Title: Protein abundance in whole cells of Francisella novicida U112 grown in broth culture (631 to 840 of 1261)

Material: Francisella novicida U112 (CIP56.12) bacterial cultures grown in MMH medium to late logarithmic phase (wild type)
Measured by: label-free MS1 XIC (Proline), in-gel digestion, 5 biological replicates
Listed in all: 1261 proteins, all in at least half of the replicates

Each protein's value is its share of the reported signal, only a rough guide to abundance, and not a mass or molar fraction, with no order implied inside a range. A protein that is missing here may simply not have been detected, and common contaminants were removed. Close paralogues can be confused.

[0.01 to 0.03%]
Alanine racemase (alr)
Deoxyuridine 5'-triphosphate nucleotidohydrolase (dut)
Iron-sulfur cluster insertion protein ErpA (erpA)
Uncharacterized protein (FTN_0040)
Uncharacterized protein (FTN_0046)
Uncharacterized protein (FTN_0047)
LPS fatty acid acyltransferase (FTN_0072)
Uncharacterized protein (FTN_0077)
Transcriptional regulator, LysR family (FTN_0094)
Uncharacterized protein (FTN_0103)
Ferredoxin (FTN_0117)
Serine peptidase, S49 family (FTN_0118)
FTN_0125
FTN_0127
Carboxylesterase/phospholipase family protein (FTN_0134)
ABC-type anion transport system, duplicated permease component (FTN_0140)
FTN_0171
Dienelactone hydrolase family protein (FTN_0180)
ATP-binding cassette (ABC) superfamily protein (FTN_0182)
Uncharacterized protein (FTN_0225)
FTN_0226
BolA family protein (FTN_0323)
Uncharacterized protein (FTN_0326)
FTN_0349
FTN_0386
FTN_0390
Uncharacterized protein (FTN_0426)
Uncharacterized protein (FTN_0439)
FTN_0442
FTN_0447
Signal transduction protein with a PAS, a PAC, an EAL and a GGDEF domain (FTN_0451)
protein-glutamate O-methyltransferase (FTN_0455)
FTN_0459
Uncharacterized protein (FTN_0482)
FTN_0499
FTN_0500
FTN_0503
FTN_0522
FTN_0529
FTN_0531
FTN_0540
Dolichyl-phosphate-mannose-protein mannosyltransferase family protein (FTN_0546)
Probable Fe(2+)-trafficking protein (FTN_0547)
Peptidyl-prolyl cis-trans isomerase (PPIase) (FTN_0559)
FTN_0636
FTN_0687
site-specific DNA-methyltransferase (adenine-specific) (FTN_0704)
FTN_0723
FTN_0748
Uncharacterized protein (FTN_0777)
Uncharacterized protein (FTN_0782)
FTN_0790
Uncharacterized protein (FTN_0791)
Amino acid antiporter (FTN_0848)
FTN_0853
Uncharacterized protein (FTN_0864)
Uncharacterized protein (FTN_0868)
Small conductance mechanosensitive ion channel (MscS) family protein (FTN_0872)
Uncharacterized protein (FTN_0890)
Uncharacterized protein (FTN_0918)
FTN_0959
FTN_0982
D-lactate dehydrogenase (cytochrome) (FTN_0990)
FTN_0993
Potassium channel protein (FTN_0998)
Succinylglutamate desuccinylase/Aspartoacylase catalytic domain-containing protein (FTN_1009)
FTN_1050
Purine nucleoside phosphorylase (FTN_1075)
Phosphosugar binding protein (FTN_1080)
FTN_1088
Isochorismatase family protein (FTN_1097)
Uncharacterized protein (FTN_1113)
Lipoprotein (FTN_1118)
Uncharacterized protein (FTN_1133)
FTN_1141
FTN_1145
tRNA threonylcarbamoyladenosine biosynthesis protein TsaB (FTN_1148)
FTN_1149
Uncharacterized protein (FTN_1151)
FTN_1194
FTN_1208
Uncharacterized protein (FTN_1216)
FTN_1222
Uncharacterized protein (FTN_1235)
YecA family protein (FTN_1238)
BolA family protein (FTN_1240)
Choloylglycine hydrolase family protein (FTN_1252)
Glycosyl transferase, family 8 (FTN_1255)
FTN_1263
Proton-dependent oligopeptide transporter (POT) family protein, di-or tripeptide:H+ symporter (FTN_1272)
FTN_1294
Large ribosomal RNA subunit accumulation protein YceD (FTN_1334)
Uncharacterized protein (FTN_1371)
Uncharacterized protein (FTN_1385)
Mg-dependent DNase (FTN_1408)
FTN_1422
FTN_1428
FTN_1429
FTN_1431
FTN_1456
Short chain dehydrogenase (FTN_1459)
FTN_1470
ADP/GDP-polyphosphate phosphotransferase (FTN_1472)
FTN_1482
Restriction endonuclease (FTN_1487)
FTN_1518
Uncharacterized protein (FTN_1519)
Subunit of DnaJ/DnaK/GrpE: chaperone with DnaK heat shock protein (FTN_1522)
FTN_1590
FTN_1594
Peptidase, U61 family (FTN_1613)
histidine kinase (FTN_1617)
Predicted NAD/FAD-dependent oxidoreductase (FTN_1621)
Transcriptional regulator, LysR family (FTN_1628)
FTN_1630
FTN_1681
FTN_1716
Acyltransferase (FTN_1750)
D-isomer specific 2-hydroxyacid dehydrogenase (FTN_1757)
FTN_1772
FTN_1778
2-C-methyl-D-erythritol 2,4-cyclodiphosphate synthase (ispF)
Potassium-transporting ATPase potassium-binding subunit (kdpA)
3-isopropylmalate dehydratase small subunit (leuD)
DNA ligase (ligA)
tRNA-specific 2-thiouridylase MnmA (mnmA)
tRNA modification GTPase MnmE (mnmE)
Phosphatidylserine decarboxylase proenzyme (psd)
S-adenosylmethionine:tRNA ribosyltransferase-isomerase (queA)
Ribosomal RNA small subunit methyltransferase G (rsmG)
L-threonine 3-dehydrogenase (tdh)
Thymidylate synthase (thyA)
tRNA N6-adenosine threonylcarbamoyltransferase (tsaD)
tRNA-cytidine(32) 2-sulfurtransferase 1 (ttcA1)

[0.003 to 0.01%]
3-dehydroquinate dehydratase (aroQ)
FTN_0036
Uncharacterized protein (FTN_0039)
Uncharacterized protein (FTN_0042)
Uncharacterized protein (FTN_0065)
Pyridoxal phosphate homeostasis protein (FTN_0099)
Glycosyl transferase, group 1 (FTN_0130)
Outer membrane protein (FTN_0185)
Uncharacterized protein (FTN_0222)
Uncharacterized protein (FTN_0290)
FTN_0311
Uncharacterized protein (FTN_0320)
ATP-binding cassette (ABC) superfamily protein (FTN_0328)
MutT/nudix family protein (FTN_0338)
FTN_0421
SCP2 domain-containing protein (FTN_0460)
ABC transporter, involved in lipoprotein release, permease component (FTN_0502)
FTN_0518
FTN_0526
FTN_0530
FTN_0536
FTN_0554
FTN_0555
FTN_0561
DUF2147 domain-containing protein (FTN_0576)
FTN_0641
FTN_0653
Zn-dependent peptidase, M16 family (FTN_0656)
FTN_0693
TolC family protein (FTN_0779)
PAC domain-containing protein (FTN_0862)
Uncharacterized protein (FTN_0878)
Uncharacterized protein (FTN_0903)
FTN_0914
Thioesterase (FTN_0919)
Serine/threonine protein kinase (FTN_0931)
Metal-dependent exopeptidase (FTN_0965)
Uncharacterized protein (FTN_0966)
Uncharacterized protein (FTN_0975)
ThiF family protein (FTN_0976)
Probable ATP-binding protein YheS (FTN_0984)
FTN_0989
FTN_1002
Uncharacterized protein (FTN_1020)
FTN_1041
Uncharacterized protein (FTN_1083)
FTN_1116
Amino acid-polyamine-organocation (APC) superfamily (FTN_1130)
Peptidase, M20 family (FTN_1169)
FTN_1174
Uncharacterized protein (FTN_1175)
Hypothetical membrane protein (FTN_1184)
Uncharacterized protein (FTN_1230)
FTN_1231
FTN_1236
FTN_1258
FTN_1278
FTN_1291
FTN_1302
Disulfide bond formation protein DsbB family (FTN_1303)
Uncharacterized protein (FTN_1315)
Type IV / VI secretion system DotU domain-containing protein (FTN_1316)
FTN_1403
FTN_1414
FTN_1417
Nicotinamide phosphoribosyltransferase (FTN_1443)
FTN_1608
FTN_1638
Magnesium chelatase (FTN_1665)
FTN_1668
Uncharacterized protein (FTN_1741)
Uncharacterized protein (FTN_1774)
FTN_1782
Octanoyltransferase (lipB)
N-acetylmuramic acid 6-phosphate etherase (murQ)
Oligoribonuclease (orn)